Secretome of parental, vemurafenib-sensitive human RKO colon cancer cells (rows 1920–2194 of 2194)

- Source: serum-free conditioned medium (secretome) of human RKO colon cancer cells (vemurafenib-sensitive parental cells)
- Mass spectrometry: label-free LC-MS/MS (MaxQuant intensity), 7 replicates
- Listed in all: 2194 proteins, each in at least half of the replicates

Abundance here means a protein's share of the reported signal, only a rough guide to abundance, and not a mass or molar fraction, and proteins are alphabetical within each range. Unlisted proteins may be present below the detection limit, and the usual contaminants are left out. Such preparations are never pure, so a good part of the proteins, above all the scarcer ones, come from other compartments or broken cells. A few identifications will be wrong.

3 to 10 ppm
symbol	protein	annotated in
ACAP2	Arf-GAP with coiled-coil, ANK repeat and PH domain-containing protein 2	cell membrane and endosome membrane
ACOX1	Peroxisomal acyl-coenzyme A oxidase 1	peroxisome
ACP1	Low molecular weight phosphotyrosine protein phosphatase	cytoplasm
ACP6	Lysophosphatidic acid phosphatase type 6	mitochondrion
ACSL4	Long-chain-fatty-acid--CoA ligase 4	mitochondrion and peroxisome
AIF1L	Allograft inflammatory factor 1-like	cytoplasm and cytoskeleton
ALYREF	THO complex subunit 4	nucleus and cytoplasm
AMDHD2	N-acetylglucosamine-6-phosphate deacetylase	
ANK3	Ankyrin-3	cytoplasm and cytoskeleton
ANKMY2	Ankyrin repeat and MYND domain-containing protein 2	cell projection and cilium
AP3D1	AP-3 complex subunit delta-1	cytoplasm and Golgi
APPL1	DCC-interacting protein 13-alpha	early endosome membrane and nucleus
ARF4	ADP-ribosylation factor 4	Golgi and membrane
ARL2BP	ADP-ribosylation factor-like protein 2-binding protein	cytoplasm and mitochondrion
ARRB2	Beta-arrestin-2	cytoplasm and nucleus
ATP2B4/ATP2B3/ATP2B1/…	Plasma membrane calcium-transporting ATPase 4	cell membrane and cell projection
ATP6V1D	V-type proton ATPase subunit D	membrane and cytoplasmic vesicle
ATP6V1E1	V-type proton ATPase subunit E 1	apical cell membrane and cytoplasmic vesicle
ATP6V1G1	V-type proton ATPase subunit G 1	apical cell membrane
BAG3	BAG family molecular chaperone regulator 3	nucleus and cytoplasm
BUD31	Protein BUD31 homolog	nucleus
C1GALT1C1	C1GALT1-specific chaperone 1	membrane
C1RL	Complement C1r subcomponent-like protein	secreted
CAP2	Adenylyl cyclase-associated protein 2	cell membrane
CAPZA3	F-actin-capping protein subunit alpha-3	cytoplasm and cytoskeleton
CCAR1	Cell division cycle and apoptosis regulator protein 1	cytoplasm and perinuclear region
CCDC6	Coiled-coil domain-containing protein 6	cytoplasm and cytoskeleton
CCDC86	Coiled-coil domain-containing protein 86	nucleus and chromosome
CERT1	Ceramide transfer protein	cytoplasm and Golgi
CFAP20	Cilia- and flagella-associated protein 20	nucleus and cytoplasm
CHAC2	Glutathione-specific gamma-glutamylcyclotransferase 2	cytoplasm and cytosol
CHMP1A	Charged multivesicular body protein 1a	cytoplasm and endosome membrane
CHMP5	Charged multivesicular body protein 5	cytoplasm and cytosol
CIAO2A	Cytosolic iron-sulfur assembly component 2A	cytoplasm
COL5A1	Collagen alpha-1(V) chain	secreted and extracellular space
CPN1	Carboxypeptidase N catalytic chain	secreted and extracellular space
CRELD1	Protein disulfide isomerase CRELD1	membrane
CRTAP	Cartilage-associated protein	secreted and extracellular space
CTNNA1	Catenin alpha-1	cytoplasm and cytoskeleton
CTSO	Cathepsin O	lysosome
DCK	Deoxycytidine kinase	nucleus
DDI2	Protein DDI1 homolog 2	cytoplasm and cytosol
DECR1	2,4-dienoyl-CoA reductase [(3E)-enoyl-CoA-producing], mitochondrial	mitochondrion
DIAPH1	Protein diaphanous homolog 1	cell membrane and cell projection
DNAJB11	DnaJ homolog subfamily B member 11	endoplasmic reticulum
DNAJC10	DnaJ homolog subfamily C member 10	endoplasmic reticulum
EDC4	Enhancer of mRNA-decapping protein 4	cytoplasm and p-body
EGFR	Epidermal growth factor receptor	cell membrane and endoplasmic reticulum
EIF2B5	Translation initiation factor eIF2B subunit epsilon	cytoplasm and cytosol
EIF4EBP1	Eukaryotic translation initiation factor 4E-binding protein 1	cytoplasm and nucleus
EIF4G2	Eukaryotic translation initiation factor 4 gamma 2	
EIPR1	EARP and GARP complex-interacting protein 1	Golgi
ENPP1	Ectonucleotide pyrophosphatase/phosphodiesterase family member 1	cell membrane and basolateral cell membrane
ERBB2	Receptor tyrosine-protein kinase erbB-2	cell membrane and cell projection
ETFA	Electron transfer flavoprotein subunit alpha, mitochondrial	mitochondrion
FAHD2A/FAHD2B	Oxaloacetate tautomerase FAHD2A, mitochondrial	mitochondrion
FAM114A1	Protein NOXP20	cytoplasm
FLAD1	FAD synthase	mitochondrion and cytoplasm
FN3KRP	Ketosamine-3-kinase	
GCN1	Stalled ribosome sensor GCN1	cytoplasm
GIGYF2	GRB10-interacting GYF protein 2	
GLRX	Glutaredoxin-1	cytoplasm
GNL1	Guanine nucleotide-binding protein-like 1	
GOLGA6L1/GOLGA6L6/GOLGA6L22	Golgin subfamily A member 6-like protein 1	
GORASP2	Golgi reassembly-stacking protein 2	Golgi and endoplasmic reticulum
HAS2	Hyaluronan synthase 2	cell membrane and endoplasmic reticulum
HDHD2	Haloacid dehalogenase-like hydrolase domain-containing protein 2	
HERC4	Probable E3 ubiquitin-protein ligase HERC4	cytoplasm and cytosol
HK2	Hexokinase-2	mitochondrion and cytoplasm
HP1BP3	Heterochromatin protein 1-binding protein 3	nucleus and chromosome
HPF1	Histone PARylation factor 1	chromosome and nucleus
HTATSF1	17S U2 SnRNP complex component HTATSF1	nucleus and chromosome
IDH3A	Isocitrate dehydrogenase [NAD] subunit alpha, mitochondrial	mitochondrion
ITGA2	Integrin alpha-2	membrane
ITGA3	Integrin alpha-3	cell membrane and cell projection
ITGB5	Integrin beta-5	cell membrane
ITPA	Inosine triphosphate pyrophosphatase	cytoplasm
IVD	Isovaleryl-CoA dehydrogenase, mitochondrial	mitochondrion
KIAA1143	Uncharacterized protein KIAA1143	
KLC2	Kinesin light chain 2	cytoplasm and cytoskeleton
LCMT1	Leucine carboxyl methyltransferase 1	
LEO1	RNA polymerase-associated protein LEO1	nucleus
LGALS7	Galectin-7	cytoplasm and nucleus
LIMA1	LIM domain and actin-binding protein 1	cytoplasm and cell junction
LIN7C	Protein lin-7 homolog C	cell membrane and basolateral cell membrane
LRP11	Low-density lipoprotein receptor-related protein 11	membrane
LRP5	Low-density lipoprotein receptor-related protein 5	membrane and endoplasmic reticulum
LRP6	Low-density lipoprotein receptor-related protein 6	cell membrane and endoplasmic reticulum
LRRFIP2	Leucine-rich repeat flightless-interacting protein 2	
LSM6	U6 snRNA-associated Sm-like protein LSm6	cytoplasm and nucleus
LUC7L2	Putative RNA-binding protein Luc7-like 2	nucleus and nucleoplasm
LZTFL1	Leucine zipper transcription factor-like protein 1	cytoplasm
MAP4K4/MINK1/TNIK	Mitogen-activated protein kinase kinase kinase kinase 4	cytoplasm
MAPK8	Mitogen-activated protein kinase 8	cytoplasm and nucleus
MDC1	Mediator of DNA damage checkpoint protein 1	nucleus and chromosome
MINDY3	Ubiquitin carboxyl-terminal hydrolase MINDY-3	nucleus
MTA2	Metastasis-associated protein MTA2	nucleus
MTHFS	5-formyltetrahydrofolate cyclo-ligase	cytoplasm
MVP	Major vault protein	cytoplasm and nucleus
MYBBP1A	Myb-binding protein 1A	cytoplasm and nucleus
NADK	NAD kinase	
NAP1L2	Nucleosome assembly protein 1-like 2	nucleus
NCSTN	Nicastrin	membrane and cytoplasmic vesicle membrane
NIFK	MKI67 FHA domain-interacting nucleolar phosphoprotein	nucleus and nucleolus
NIT1	Deaminated glutathione amidase	mitochondrion and cytoplasm
NOL11	Nucleolar protein 11	nucleus and nucleolus
NOL7	U3 small nucleolar RNA-associated protein NOL7	nucleus and nucleolus
NSRP1	Nuclear speckle splicing regulatory protein 1	nucleus
NUDCD3	NudC domain-containing protein 3	
OPTN	Optineurin	cytoplasm and perinuclear region
OXSM	3-oxoacyl-[acyl-carrier-protein] synthase, mitochondrial	mitochondrion
OXSR1	Serine/threonine-protein kinase OSR1	cytoplasm
PAPOLA	Poly(A) polymerase alpha	cytoplasm and nucleus
PARVA	Alpha-parvin	cell junction and focal adhesion
PCDH1	Protocadherin-1	cell junction and cell membrane
PDHA1/PDHA2	Pyruvate dehydrogenase E1 component subunit alpha, somatic form, mitochondrial	mitochondrion
PDHB	Pyruvate dehydrogenase E1 component subunit beta, mitochondrial	mitochondrion
PFDN5	Prefoldin subunit 5	nucleus and cytoplasm
PLSCR3	Phospholipid scramblase 3	mitochondrion and nucleus
PMPCB	Mitochondrial-processing peptidase subunit beta	mitochondrion
POLR2B	DNA-directed RNA polymerase II subunit RPB2	nucleus
POLR2G	DNA-directed RNA polymerase II subunit RPB7	nucleus
POR	NADPH--cytochrome P450 reductase	endoplasmic reticulum
PPP6R3	Serine/threonine-protein phosphatase 6 regulatory subunit 3	cytoplasm and nucleus
PRDX5	Peroxiredoxin-5, mitochondrial	mitochondrion and cytoplasm
PRKAR1A	cAMP-dependent protein kinase type I-alpha regulatory subunit	cell membrane
PRPF4	U4/U6 small nuclear ribonucleoprotein Prp4	nucleus
PTPN1	Tyrosine-protein phosphatase non-receptor type 1	endoplasmic reticulum
PUS1	Pseudouridylate synthase 1 homolog	mitochondrion and nucleus
PXN	Paxillin	cytoplasm and cytoskeleton
RABL6	Rab-like protein 6	cytoplasm and nucleus
RBBP5	Retinoblastoma-binding protein 5	nucleus
RBM25	RNA-binding protein 25	nucleus and cytoplasm
RELA	Transcription factor p65	nucleus and cytoplasm
RPL10/RPL10L	Large ribosomal subunit protein uL16	cytoplasm
RPL23A	Large ribosomal subunit protein uL23	cytoplasm and nucleus
RPS17	Small ribosomal subunit protein eS17	cytoplasm and nucleus
SEC22B	Vesicle-trafficking protein SEC22b	endoplasmic reticulum and Golgi
SEH1L	Nucleoporin SEH1	chromosome and centromere
SLC44A2	Choline transporter-like protein 2	cell membrane and mitochondrion
SMAP	Small acidic protein	
SMARCC2	SWI/SNF complex subunit SMARCC2	nucleus
SMC4	Structural maintenance of chromosomes protein 4	nucleus and cytoplasm
SMU1	WD40 repeat-containing protein SMU1	cytoplasm and nucleus
SNX5	Sorting nexin-5	endosome and early endosome
SRPRA	Signal recognition particle receptor subunit alpha	endoplasmic reticulum
STAG2	Cohesin subunit SA-2	nucleus and chromosome
SUCLG2	Succinate--CoA ligase [GDP-forming] subunit beta, mitochondrial	mitochondrion
SZRD1	SUZ RNA-binding domain-containing	
TBCC	Tubulin-specific chaperone C	cytoplasm
TGFBI	Transforming growth factor-beta-induced protein ig-h3	secreted and extracellular space
THOC3	THO complex subunit 3	nucleus
TP53BP1	TP53-binding protein 1	nucleus and chromosome
TSKU	Tsukushi	secreted
UBAP2L	Ubiquitin-associated protein 2-like	nucleus and chromosome
UBE2H	Ubiquitin-conjugating enzyme E2 H	
UBR7	Putative E3 ubiquitin-protein ligase UBR7	
VAMP7	Vesicle-associated membrane protein 7	cytoplasmic vesicle and secretory vesicle membrane
VPS25	Vacuolar protein-sorting-associated protein 25	cytoplasm and endosome membrane
WDR4	tRNA (guanine-N(7)-)-methyltransferase non-catalytic subunit WDR4	nucleus and chromosome
WFS1	Wolframin	endoplasmic reticulum and cytoplasmic vesicle
XXYLT1	Xyloside xylosyltransferase 1	endoplasmic reticulum
ZG16B	Pancreatic adenocarcinoma up-regulated factor	secreted and cytoplasm
ZNF428	Zinc finger protein 428	

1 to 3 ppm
gene name	protein	annotated in
ACTR10	Actin-related protein 10	cytoplasm and cytoskeleton
ADGRE5	Adhesion G protein-coupled receptor E5	cell membrane and secreted
AIDA	Axin interactor, dorsalization-associated protein	
ANXA4	Annexin A4	zymogen granule membrane
AP3M1	AP-3 complex subunit mu-1	Golgi and cytoplasmic vesicle membrane
ARHGAP17	Rho GTPase-activating protein 17	membrane and cytoplasm
ARL3	ADP-ribosylation factor-like protein 3	Golgi and cytoplasm
ATG4B	Cysteine protease ATG4B	cytoplasm and cytosol
BABAM2	BRISC and BRCA1-A complex member 2	cytoplasm and nucleus
BMS1	Ribosome biogenesis protein BMS1 homolog	nucleus and nucleolus
C5orf22	UPF0489 protein C5orf22	
CA11	Carbonic anhydrase-related protein 11	secreted
CBX5	Chromobox protein homolog 5	nucleus and chromosome
CD46	Membrane cofactor protein	cytoplasmic vesicle and secretory vesicle
CHRAC1	Chromatin accessibility complex protein 1	nucleus
CLINT1	Clathrin interactor 1	cytoplasm and perinuclear region
CNOT3	CCR4-NOT transcription complex subunit 3	cytoplasm and nucleus
CPSF7	Cleavage and polyadenylation specificity factor subunit 7	nucleus and cytoplasm
CTPS2	CTP synthase 2	
CWC27	Spliceosome-associated protein CWC27 homolog	nucleus
DDX19A/DDX19B	ATP-dependent RNA helicase DDX19A	cytoplasm and nucleus
DFFA	DNA fragmentation factor subunit alpha	cytoplasm
DHPS	Deoxyhypusine synthase	
DNAJC17	DnaJ homolog subfamily C member 17	cytoplasm and nucleus
EXOSC1	Exosome complex component CSL4	nucleus and nucleolus
FKBP15	FK506-binding protein 15	cytoplasm and cell projection
FMR1	Fragile X messenger ribonucleoprotein 1	cytoplasm and cytoplasmic ribonucleoprotein granule
FNBP1L	Formin-binding protein 1-like	cytoplasm and cytoskeleton
GALNT11	Polypeptide N-acetylgalactosaminyltransferase 11	Golgi
GMPPB	Mannose-1-phosphate guanylyltransferase catalytic subunit beta	cytoplasm
GOLGA3	Golgin subfamily A member 3	cytoplasm and Golgi
GPN1	GPN-loop GTPase 1	cytoplasm and nucleus
HDLBP	Vigilin	cytoplasm and nucleus
HSPBP1	Hsp70-binding protein 1	
IMUP	Immortalization up-regulated protein	nucleus
ITGAV	Integrin alpha-V	cell membrane and cell junction
JAG1	Protein jagged-1	membrane and cell membrane
KCTD5	BTB/POZ domain-containing protein KCTD5	cytoplasm and cytosol
KLHDC4	Kelch domain-containing protein 4	
KLKB1	Plasma kallikrein	secreted
KREMEN1	Kremen protein 1	cell membrane
LANCL2	LanC-like protein 2	nucleus and cytoplasm
LIG1	DNA ligase 1	nucleus
LLGL1	Lethal(2) giant larvae protein homolog 1	early endosome membrane and Golgi
LUZP1	Leucine zipper protein 1	cytoplasm and cytoskeleton
MAP2K3	Dual specificity mitogen-activated protein kinase kinase 3	
MAPK3	Mitogen-activated protein kinase 3	cytoplasm and nucleus
METTL1	tRNA (guanine-N(7)-)-methyltransferase	nucleus
MKI67	Proliferation marker protein Ki-67	chromosome and nucleus
MYG1	MYG1 exonuclease	nucleus and nucleoplasm
NCBP2	Nuclear cap-binding protein subunit 2	nucleus and cytoplasm
NDST2	Bifunctional heparan sulfate N-deacetylase/N-sulfotransferase 2	Golgi
NELFB	Negative elongation factor B	nucleus
NIP7	60S ribosome subunit biogenesis protein NIP7 homolog	nucleus and nucleolus
NSF	Vesicle-fusing ATPase	cytoplasm
NSMAF	Protein FAN	
NUP210	Nuclear pore membrane glycoprotein 210	nucleus and nuclear pore complex
OCLN	Occludin	cell membrane and cell junction
OGA	Protein O-GlcNAcase	nucleus and cytoplasm
PACSIN3	Protein kinase C and casein kinase substrate in neurons protein 3	cytoplasm and cell membrane
PALS2	Protein PALS2	membrane
PDCL3	Phosducin-like protein 3	cytoplasm and perinuclear region
POLR1B	DNA-directed RNA polymerase I subunit RPA2	nucleus and nucleolus
PPM1B	Protein phosphatase 1B	cytoplasm and cytosol
RAD21L1/RAD21	Double-strand-break repair protein rad21-like protein 1	nucleus and chromosome
REEP5	Receptor expression-enhancing protein 5	endoplasmic reticulum and sarcoplasmic reticulum membrane
RFNG	Beta-1,3-N-acetylglucosaminyltransferase radical fringe	Golgi
RIOX2	Ribosomal oxygenase 2	nucleus and nucleolus
RIPK2	Receptor-interacting serine/threonine-protein kinase 2	cytoplasm and cell membrane
RMC1	Regulator of MON1-CCZ1 complex	lysosome and late endosome membrane
RPL26/RPL26L1	Large ribosomal subunit protein uL24	cytoplasm
RPN2	Dolichyl-diphosphooligosaccharide--protein glycosyltransferase subunit 2	endoplasmic reticulum
RPS19	Small ribosomal subunit protein eS19	cytoplasm and nucleus
SEC16A	Protein transport protein Sec16A	endoplasmic reticulum and Golgi
SEC24B	Protein transport protein Sec24B	cytoplasmic vesicle and copii-coated vesicle membrane
SETD3	Actin-histidine N-methyltransferase	cytoplasm and nucleus
SF3B4	Splicing factor 3B subunit 4	nucleus
SH3BGRL	Adapter SH3BGRL	cytoplasm and cytosol
SHPK	Sedoheptulokinase	cytoplasm
SLC31A1	High affinity copper uptake protein 1	cell membrane and early endosome membrane
SLC38A10	Solute carrier family 38 member 10	membrane
SNRNP70	U1 small nuclear ribonucleoprotein 70 kDa	nucleus and nucleoplasm
SORBS3	Vinexin	cell junction and cytoplasm
ST6GALNAC4	Alpha-N-acetyl-neuraminyl-2,3-beta-galactosyl-1,3-N-acetyl-galactosaminide alpha-2,6-sialyltransferase	Golgi
STUB1	E3 ubiquitin-protein ligase CHIP	cytoplasm and nucleus
TAOK1	Serine/threonine-protein kinase TAO1	cytoplasm
TBC1D22A	TBC1 domain family member 22A	
TBC1D4	TBC1 domain family member 4	cytoplasm
TCERG1	Transcription elongation regulator 1	nucleus
TDP1	Tyrosyl-DNA phosphodiesterase 1	nucleus and cytoplasm
TERF2IP	Telomeric repeat-binding factor 2-interacting protein 1	nucleus and cytoplasm
TNFRSF10B	Tumor necrosis factor receptor superfamily member 10B	membrane
TOMM34	Mitochondrial import receptor subunit TOM34	cytoplasm and mitochondrion
TRIP12	E3 ubiquitin-protein ligase TRIP12	nucleus and nucleoplasm
UBA5	Ubiquitin-like modifier-activating enzyme 5	cytoplasm and nucleus
UBE2S	Ubiquitin-conjugating enzyme E2 S	
UBE4A	Ubiquitin conjugation factor E4 A	cytoplasm
USP24	Ubiquitin carboxyl-terminal hydrolase 24	
VRK1	Serine/threonine-protein kinase VRK1	nucleus and cytoplasm
XRCC1	DNA repair protein XRCC1	nucleus and chromosome
ZBTB8OS	Protein archease	

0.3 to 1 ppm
gene	name	annotated in
CDKN2AIP	CDKN2A-interacting protein	nucleus and nucleoplasm
DHX16	Pre-mRNA-splicing factor ATP-dependent RNA helicase DHX16	nucleus and nucleoplasm
DNAJC7	DnaJ homolog subfamily C member 7	cytoplasm and nucleus
GPATCH4	G patch domain-containing protein 4	
MAP7D1	MAP7 domain-containing protein 1	cytoplasm and cytoskeleton
PRPF40A	Pre-mRNA-processing factor 40 homolog A	nucleus
RBM10	RNA-binding protein 10	nucleus
TCEAL4	Transcription elongation factor A protein-like 4	nucleus
THG1L	Probable tRNA(His) guanylyltransferase	cytoplasm and mitochondrion
ZNF816/ZNF702P/ZNF525/…	Zinc finger protein 816	nucleus